SCRIB (Protein scribble homolog), Homo sapiens [Q14160] (entries 1 to 272 of 1090)

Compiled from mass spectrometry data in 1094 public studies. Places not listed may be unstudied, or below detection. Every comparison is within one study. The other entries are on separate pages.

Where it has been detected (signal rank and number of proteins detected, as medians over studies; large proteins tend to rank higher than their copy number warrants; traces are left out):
iPSC-derived retinal pigment epithelium: no. 210 of 7600 (1 study)
iPSC-derived neural cells: no. 360 of 8300 (1 study)
TT cells: no. 370 of 8100 (1 study)
KYSE-270 cells: no. 400 of 8300 (1 study)
urothelial cells (Homo sapiens with BK polyomavirus): no. 380 of 7500 (1 study)
SU.86.86 cells: no. 420 of 7900 (1 study)
JJN-3 cells: no. 440 of 8400 (1 study)
KM12SM cells: no. 410 of 6700 (1 study)
urothelial cells: no. 450 of 7500 (1 study)
N/TERT-1 keratinocytes: no. 480 of 6900 (1 study)
MCF7 and T47D cells: no. 500 of 7400 (1 study)
ABC-1 cells: no. 350 of 3300 (1 study)
GSC456 glioblastoma stem cells: no. 520 of 7000 (1 study)
1BR3-hTERT cells: no. 560 of 7400 (1 study)
iPSC-derived neuronal cells: no. 590 of 7600 (1 study)
VM-Cub-1 cells: no. 370 of 2400 (1 study)
renal proximal tubular epithelial cells: no. 660 of 7500 (1 study)
LM2 cells: no. 650 of 7400 (1 study)
COR-L24 cells: no. 710 of 8500 (1 study)
cervical squamous cell carcinoma cells: no. 610 of 6300 (1 study)
mammary xenograft tumor (Homo sapiens with Mus musculus): no. 690 of 8100 (1 study)
KBM-7 cells: no. 670 of 7500 (1 study)
renal proximal tubular epithelial cells (Homo sapiens with BK polyomavirus): no. 670 of 7500 (1 study)
tumor: no. 630 of 6200 (1 study)
placental villi: no. 460 of 3200 (1 study)
NCI-H1568 cells: no. 690 of 7200 (1 study)
ovarian clear cell carcinoma cells: no. 650 of 6100 (1 study)
proximal tubular epithelial cells: no. 670 of 6400 (1 study)
A673 cells: no. 650 of 5900 (2 studies, 320 to 980)
GP2d cells: no. 680 of 6200 (1 study)
MEL202 R625G-DEG cells: no. 770 of 7900 (1 study)
embryoid bodies: no. 740 of 7200 (1 study)
A549 cells (Homo sapiens with Simian adenovirus Y25 with Severe acute respiratory syndrome coronavirus 2): no. 730 of 6400 (1 study)
UPMD2 cells: no. 520 of 3200 (1 study)
RC-K8 cells: no. 810 of 7800 (1 study)
CHME3 cells: no. 560 of 3800 (1 study)
1321N1 cells: no. 960 of 11000 (1 study)
RT-112 cells: no. 470 of 2600 (1 study)
OCI-Ly1 cells: no. 830 of 7900 (1 study)
D283 Med cells: no. 920 of 9600 (1 study)
LS180 cells: no. 980 of 11000 (1 study)
SNU-C5 cells (Homo sapiens with Escherichia coli): no. 910 of 9100 (1 study)
giant cell tumor of bone cells: no. 800 of 7000 (1 study)
HBLAK cells: no. 480 of 2400 (1 study)
SW1710 cells: no. 490 of 2500 (1 study)
A549-hACE2 cells: no. 800 of 6700 (1 study)
pancreatic neuroendocrine neoplasm: no. 810 of 7000 (1 study)
A549-hACE2 cells (Homo sapiens with Severe acute respiratory syndrome coronavirus 2): no. 800 of 6700 (1 study)
kidney tubules: no. 680 of 5000 (1 study)
293T cells (Homo sapiens with Severe acute respiratory syndrome coronavirus 2): no. 870 of 7600 (1 study)
NALM-6 cells: no. 910 of 8100 (1 study)
OVCAR-8 cells: no. 790 of 6000 (3 studies, 570 to 1400)
SCC13 cells: no. 680 of 4400 (1 study)
LP-1 cells: no. 940 of 8100 (1 study)
bladder cancer cell lines: no. 730 of 4900 (1 study)
NCI-H660 cells: no. 1000 of 9500 (1 study)
enteroids: no. 850 of 6300 (1 study)
retinal pigment epithelium: no. 900 of 7100 (1 study)
intestinal epithelial cell monolayers: no. 790 of 5500 (1 study)
NCM460 cells: no. 400 of 1300 (1 study)
cultured breast cell line: no. 910 of 6900 (1 study)
LNCaP AI cells: no. 900 of 6700 (1 study)
low-grade serous ovarian carcinoma cell lines: no. 820 of 5500 (1 study)
SNU-C5 cells: no. 990 of 8000 (1 study)
Huh7 cells (Homo sapiens with SARS coronavirus): no. 910 of 6500 (1 study)
A549 cells (Homo sapiens with Human adenovirus C serotype 5): no. 860 of 5600 (1 study)
differentiated neurons: no. 650 of 3200 (1 study)
Hep3B2.1-7 cells: no. 940 of 6600 (1 study)
A549 cells (Homo sapiens with Influenza B virus): no. 850 of 5300 (1 study)
astrocytes (Homo sapiens with Human immunodeficiency virus 1 with Severe acute respiratory syndrome coronavirus 2): no. 870 of 5600 (1 study)
MRC-5 cells: no. 900 of 5900 (1 study)
kidney tubulointerstitium: no. 970 of 6800 (1 study)
RKO cells: no. 860 of 5200 (9 studies, middle half 630 to 1000)
H4 cells: no. 850 of 5100 (1 study)
Flp-In T-REx 293 cells: no. 1100 of 8300 (1 study)
HCCLM3 cells: no. 910 of 5800 (1 study)
A1847 cells: no. 800 of 4400 (1 study)
KM12C cells: no. 1000 of 6800 (1 study)
KURAMOCHI cells: no. 870 of 5100 (1 study)
Kasumi-1 cells: no. 870 of 5000 (2 studies, 560 to 1200)
organotypic epidermis: no. 1000 of 6700 (1 study)
ERα-CALUX cells: no. 840 of 4700 (1 study)
colon organoids: no. 710 of 3300 (3 studies, 460 to 1500)
astrocytes (Homo sapiens with Severe acute respiratory syndrome coronavirus 2): no. 930 of 5600 (1 study)
MRC-5 cells (Homo sapiens with Simian adenovirus Y25 with Severe acute respiratory syndrome coronavirus 2): no. 960 of 5900 (1 study)
SIG-M5 cells: no. 960 of 5800 (1 study)
SKM-1 cells: no. 970 of 6000 (1 study)
kidney tubular epithelial cells: no. 1200 of 9200 (1 study)
EGI-1 cells: no. 960 of 5800 (1 study)
gastric cancer cell lines: no. 1100 of 7500 (1 study)
Calu-3 cells (Homo sapiens with Severe acute respiratory syndrome coronavirus 2): no. 1100 of 7400 (4 studies, 720 to 2100)
ovarian carcinoma: no. 850 of 4400 (1 study)
LGG275 astrocytoma cells: no. 940 of 5300 (1 study)
HFE145 cells: no. 630 of 2400 (1 study)
DKFZ-BT66 cells: no. 1000 of 5700 (1 study)
Ewing sarcoma xenograft tumors (Homo sapiens with Mus musculus): no. 980 of 5600 (1 study)
iPSC-derived astrocytes (Homo sapiens with JC polyomavirus): no. 1100 of 7600 (1 study)
dermal microvascular endothelial cells: no. 1100 of 6700 (2 studies, 840 to 1300)
BT-549 cells: no. 1000 of 5900 (4 studies, 400 to 1500)
MCF10A cells: no. 1000 of 5600 (9 studies, middle half 890 to 1600)
OCI-AML2 cells: no. 1100 of 6100 (1 study)
neural stem cells: no. 1300 of 8400 (2 studies, 910 to 1600)
medulloblastoma: no. 1200 of 7700 (2 studies)
kidney cortex: no. 1100 of 6200 (1 study)
MCF-7 cells: no. 940 of 4600 (32 studies, middle half 780 to 1400)
OCI-AML5 cells: no. 1100 of 5900 (1 study)
PNT1A cells: no. 1000 of 5300 (1 study)
medulloblastoma tumor: no. 1300 of 8300 (1 study)
NB1 cells: no. 1300 of 8300 (2 studies, 740 to 1800)
22Rv1 cells: no. 1000 of 5100 (8 studies, middle half 800 to 1700)
451Lu cells: no. 890 of 4000 (1 study)
HMC3 cells: no. 1300 of 8100 (2 studies, 1100 to 1400)
MOLM-13 cells: no. 1100 of 5800 (3 studies, 260 to 1800)
KG-1 cells: no. 1100 of 6000 (1 study)
EA.hy926 cells: no. 1300 of 7900 (2 studies, 910 to 1600)
induced neurons: no. 1200 of 7600 (3 studies, 1100 to 2800)
aortic smooth muscle cells: no. 1000 of 5300 (1 study)
skin dermal-epidermal junction: no. 430 of 920 (1 study)
lentoid bodies: no. 1300 of 8700 (1 study)
chorionic villi: no. 560 of 1500 (1 study)
EOL-1 cells: no. 1100 of 5900 (1 study)
ventricular zone: no. 720 of 2600 (1 study)
pluripotent stem cell-derived neurons: no. 920 of 4100 (1 study)
HUVEC-CS cells: no. 1100 of 5900 (1 study)
embryonic stem cells: no. 1200 of 7100 (6 studies, 850 to 3900)
LS1034 cells: no. 1300 of 7900 (1 study)
VCaP cells: no. 1100 of 6300 (2 studies, 910 to 1400)
Panc 10.05 cells: no. 1100 of 5500 (1 study)
patient-derived tumoroids: no. 1200 of 6600 (1 study)
SK-BR-3 cells: no. 1100 of 5600 (3 studies)
pericytes (Homo sapiens with Severe acute respiratory syndrome coronavirus 2): no. 1200 of 6500 (1 study)
SCaBER cells: no. 1100 of 5400 (1 study)
ovarian tumor: no. 1300 of 7300 (3 studies, 860 to 1700)
ME-1 cells: no. 1100 of 5800 (1 study)
brain organoids (Homo sapiens with Oropouche virus): no. 1100 of 5200 (1 study)
SK-MEL-28 cells: no. 1600 of 11000 (1 study)
Hs 578T cells: no. 1100 of 5600 (2 studies, 760 to 1500)
pericytes (Homo sapiens with Human immunodeficiency virus 1 with Severe acute respiratory syndrome coronavirus 2): no. 1200 of 6500 (1 study)
PC-3 cells: no. 1100 of 5200 (9 studies, middle half 740 to 1700)
urothelial tumoroids: no. 950 of 3800 (1 study)
UPMM3 cells: no. 870 of 3200 (1 study)
DKFZ-BT40 cells: no. 1200 of 5600 (1 study)
glioma stem cells: no. 1300 of 7000 (3 studies, 820 to 1600)
cultured cancer cells: no. 1400 of 8300 (1 study)
mesangial cells: no. 1300 of 6800 (1 study)
NCI-H929 cells: no. 1400 of 8500 (1 study)
prostate cancer organoids: no. 1300 of 7100 (1 study)
osteosarcoma cells: no. 1300 of 7100 (1 study)
SNU-423 cells: no. 1300 of 6600 (1 study)
cancer cell lines: no. 1400 of 7300 (1 study)
KM12L4a cells: no. 1200 of 5600 (1 study)
HFFF2 cells: no. 1300 of 6700 (1 study)
PSN1 cells: no. 1500 of 8900 (1 study)
OVCAR-3 cells: no. 1500 of 8700 (2 studies, 1200 to 1800)
U2OS cells: no. 1100 of 4800 (20 studies, middle half 720 to 1400)
prostate tumor orthograft (Homo sapiens with Mus musculus): no. 880 of 3000 (1 study)
UPMM2 cells: no. 890 of 3000 (1 study)
iPSC-derived astrocytes: no. 1300 of 6800 (4 studies, 490 to 2100)
K029A cells: no. 1300 of 6600 (1 study)
CA1 region of hippocampus: no. 1200 of 5300 (1 study)
cortical organoids: no. 1200 of 4900 (4 studies, 600 to 1400)
metastatic pancreatic ductal adenocarcinoma tumor: no. 1400 of 7000 (1 study)
melanoma: no. 1400 of 7300 (3 studies, 1200 to 2800)
jejunal enteroids: no. 1400 of 6700 (1 study)
PeTa cells: no. 1000 of 3700 (1 study)
A549 cells: no. 1300 of 6300 (27 studies, middle half 1100 to 1600)
A549 cells (Homo sapiens with Influenza A virus): no. 1400 of 7100 (4 studies, 740 to 2700)
HCC827 cells: no. 1100 of 4500 (2 studies, 530 to 1700)
OVSAHO cells: no. 1200 of 5000 (1 study)
IGROV1 cells: no. 1200 of 5200 (1 study)
MD55A3 cells: no. 1500 of 7700 (1 study)
iPSC-derived cardiomyocytes: no. 1300 of 6200 (5 studies, 860 to 2900)
Calu-3 cells: no. 1500 of 7400 (2 studies, 960 to 2000)
MDA-MB-468 cells: no. 1300 of 5600 (5 studies, 950 to 1800)
SW620 cells: no. 1400 of 6700 (4 studies, 900 to 2400)
SiHa cells (Homo sapiens with Human papillomavirus type 16): no. 1100 of 3900 (1 study)
Mono-Mac-6 cells: no. 1300 of 6000 (1 study)
iPSC-derived myoblasts: no. 1300 of 5700 (1 study)
HAP1 cells: no. 1500 of 7000 (12 studies, middle half 790 to 1900)
skin organoid epidermis: no. 1500 of 7100 (1 study)
NCI-H23 cells: no. 1400 of 6100 (2 studies, 960 to 1800)
EBC-1 cells: no. 1200 of 5000 (2 studies, 490 to 2000)
LM3 cells: no. 1300 of 5300 (1 study)
SW480 cells: no. 1400 of 6700 (8 studies, middle half 1200 to 1700)
Huh7 cells (Homo sapiens with MERS coronavirus): no. 1500 of 6900 (1 study)
SK-N-SH cells: no. 1000 of 3300 (1 study)
HEL92.1.7 cells: no. 1400 of 5800 (1 study)
MOLT-4 cells: no. 1300 of 5600 (2 studies, 500 to 2100)
A549-ACE2 cells: no. 1300 of 5700 (3 studies, 500 to 1700)
Mast97 cells: no. 1700 of 8700 (1 study)
T47D cells: no. 1200 of 4800 (7 studies, 760 to 2300)
RH36 cells: no. 1200 of 4300 (1 study)
MAST109 cells: no. 1700 of 8700 (1 study)
A2780 cells: no. 1500 of 7300 (3 studies, 1400 to 2000)
fibroblasts (Homo sapiens with Human betaherpesvirus 5): no. 1500 of 6900 (1 study)
esophageal epithelium: no. 900 of 2500 (1 study)
U251 cells: no. 1300 of 5400 (3 studies, 1100 to 2000)
SD-1 cells: no. 1400 of 5700 (1 study)
ARPE-19 cells: no. 1500 of 6600 (2 studies, 710 to 2200)
A549-ACE2 cells (Homo sapiens with Severe acute respiratory syndrome coronavirus 2): no. 1400 of 5700 (3 studies, 530 to 1700)
cerebral organoids: no. 1400 of 6100 (7 studies, 330 to 2200)
MDA-MB-231-LM2 cells: no. 1400 of 5600 (1 study)
MM6 cells: no. 1400 of 5900 (1 study)
pancreatic cancer cells: no. 1400 of 6300 (3 studies, 750 to 1900)
NIH:OVCAR-3 cells: no. 1300 of 4900 (1 study)
SH-SY5Y cells: no. 1600 of 7500 (12 studies, middle half 1300 to 2200)
TIG-3 cells: no. 1500 of 6700 (1 study)
HT-29 cells: no. 1600 of 7500 (5 studies, 630 to 3600)
HSC-6 cells: no. 1100 of 3200 (1 study)
induced pluripotent stem cells: no. 1600 of 7200 (17 studies, middle half 1000 to 1800)
LNCaP cells: no. 1400 of 6000 (7 studies, 1200 to 2900)
SW1990 cells: no. 1600 of 7000 (1 study)
bronchial epithelial cells (Homo sapiens with Severe acute respiratory syndrome-related coronavirus): no. 1400 of 5400 (1 study)
OE33 cells: no. 1300 of 4600 (2 studies, 1100 to 1400)
WaGa cells (Homo sapiens with Merkel cell polyomavirus): no. 1200 of 4200 (1 study)
iPSC-derived cardiac cells: no. 1600 of 6800 (1 study)
BT-474 cells: no. 1400 of 5800 (4 studies, 1100 to 1600)
SEM cells: no. 1700 of 8100 (1 study)
KCNR cells: no. 1800 of 8700 (1 study)
PLB-985 cells: no. 1500 of 5900 (1 study)
iPSC-derived cortical neurons: no. 1400 of 5500 (2 studies, 1300 to 1500)
colorectal cancer organoids: no. 1500 of 6300 (2 studies, 1000 to 2000)
foreskin fibroblasts: no. 1400 of 5100 (2 studies, 1000 to 1700)
RMG-1 cells: no. 960 of 2500 (1 study)
U-87 MG cells: no. 1600 of 7400 (3 studies, 1100 to 1800)
neural progenitor cells: no. 1500 of 5700 (5 studies, 1400 to 3900)
skin tumor: no. 1600 of 6500 (1 study)
MFM223 and MDA-MB-231 cells: no. 1600 of 6900 (1 study)
pericytes: no. 1600 of 6500 (1 study)
Expi293F cells: no. 1100 of 3400 (1 study)
neuroepithelial stem cells: no. 1100 of 3200 (1 study)
HCT-15 cells: no. 1500 of 5900 (2 studies, 780 to 2200)
OCI-AML3 cells: no. 1400 of 5100 (2 studies, 810 to 2000)
SK-N-SH cells (Homo sapiens with Severe acute respiratory syndrome coronavirus 2): no. 1300 of 4600 (1 study)
Ewing sarcoma cells: no. 1700 of 7300 (1 study)
diffuse intrinsic pontine glioma cells: no. 1100 of 3300 (1 study)
THP-1 macrophages (Homo sapiens with Vaccinia virus): no. 1700 of 7200 (1 study)
HCT116 cells: no. 1500 of 5900 (26 studies, middle half 1200 to 1900)
hepatocyte-like cells: no. 1100 of 3300 (1 study)
osteoblasts: no. 1700 of 7100 (1 study)
VL-17A cells: no. 1500 of 6100 (1 study)
A-498 cells: no. 1400 of 5300 (2 studies, 1000 to 1900)
differentiated neural progenitor cells: no. 1500 of 5900 (1 study)
breast tumor: no. 1300 of 4400 (6 studies, 480 to 2000)
induced hepatocytes: no. 1500 of 5900 (1 study)
92-1 cells: no. 1100 of 2900 (1 study)
Patu-T cells: no. 1100 of 2800 (1 study)
bronchial epithelial cells (Homo sapiens with Severe acute respiratory syndrome coronavirus 2): no. 1500 of 5400 (1 study)
T-ALL cells: no. 1700 of 7500 (1 study)
MCF7-TR cells: no. 720 of 1300 (1 study)
Huh7 cells (Homo sapiens with Severe acute respiratory syndrome coronavirus 2): no. 1600 of 5900 (2 studies, 1100 to 2000)
Tig120 fibroblasts: no. 1200 of 3500 (1 study)
THP-1 cells: no. 1600 of 5900 (13 studies, middle half 1500 to 2400)
HSMM-C3 cells: no. 1300 of 4100 (1 study)
293T cells: no. 1500 of 5400 (2 studies, 820 to 2200)
anterior lens capsule: no. 1500 of 5500 (1 study)
craniopharyngioma: no. 1500 of 5300 (1 study)
colon goblet cells: no. 1700 of 6800 (1 study)
colorectal adenoma: no. 1500 of 5200 (2 studies)
Merkel cell carcinoma xenograft tumor (Homo sapiens with Mus musculus): no. 2100 of 11000 (1 study)
SK-N-SH cells (Homo sapiens with Japanese encephalitis virus): no. 1200 of 3200 (1 study)
HEK293 cells: no. 1600 of 6100 (43 studies, middle half 1200 to 1900)
placenta barrier model: no. 1700 of 7000 (1 study)
CaOV3 cells: no. 1500 of 5000 (1 study)
AML cells: no. 1600 of 6000 (3 studies, 990 to 3900)
Capan-2 cells: no. 1500 of 4900 (1 study)
pancreatic stellate cells: no. 1400 of 4200 (1 study)
OPM-2 cells: no. 1900 of 8100 (1 study)
JHOC-5 cells: no. 1700 of 6900 (2 studies, 1400 to 2000)
HLE-B3 cells: no. 1400 of 4600 (1 study)
endometrium: no. 1300 of 4000 (1 study)
A549 cells (Homo sapiens with Severe acute respiratory syndrome coronavirus 2): no. 1300 of 4100 (4 studies, 1200 to 2000)